**EYA2 Protein phosphatase EYA2, Homo sapiens**

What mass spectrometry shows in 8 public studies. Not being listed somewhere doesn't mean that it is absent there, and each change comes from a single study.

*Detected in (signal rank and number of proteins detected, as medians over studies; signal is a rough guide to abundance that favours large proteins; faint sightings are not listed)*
  COR-L24 cells; #5400 of 8500 (1 study)

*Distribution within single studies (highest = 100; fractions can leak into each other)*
  HCC1569 cells 100, HCC70 cells 29, HCC1954 cells 29, BT-549 cells 25, down to LCC2 cells 18
  HCC2157 cells 100, HCC1599 cells 69, MDA-MB-468 cells 41, SUM185PE cells 38, down to MDA-MB-231 cells 19

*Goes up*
  8 uM Bortezomib (4 h) vs untreated, proliferative cells, in human IMR90 lung fibroblasts: quantified only in Prolif. + Bortezomib (n=4)
  day 1 vs day 0 of neuronal differentiation, in H9 human embryonic stem cells differentiating into induced neurons by NGN2 induction: 2.6x (n=2)
  day 2 vs day 0 of neuronal differentiation, in H9 human embryonic stem cells differentiating into induced neurons by NGN2 induction: 2.9x (n=2)
  day 4 vs day 0 of neuronal differentiation, in H9 human embryonic stem cells differentiating into induced neurons by NGN2 induction: 3.4x (n=2)
  day 6 vs day 0 of neuronal differentiation, in H9 human embryonic stem cells differentiating into induced neurons by NGN2 induction: 8.8x (n=2); this study has 3 more such comparisons
  squamous cell carcinoma vs adenocarcinoma, in early-stage non-small cell lung cancer tumours: 1.6x (n=32)
  large cell neuroendocrine carcinoma vs adenocarcinoma, in early-stage non-small cell lung cancer tumours: 3.5x (n=10)

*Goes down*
  DMAG-17 (3 days) vs untreated, in proliferative early-passage human IMR90 lung fibroblasts: quantified only in untreated (n=3)
  Ngn2-induced neurons (18 days) vs hiPSCs, in human hiPSC-derived Ngn2-induced neurons vs human hiPSCs: 3x (n=2)
  SARS-CoV-2 infection (72 h) vs mock infection, in primary human nasal epithelial cells differentiated at air-liquid interface: 1.6x (n=6)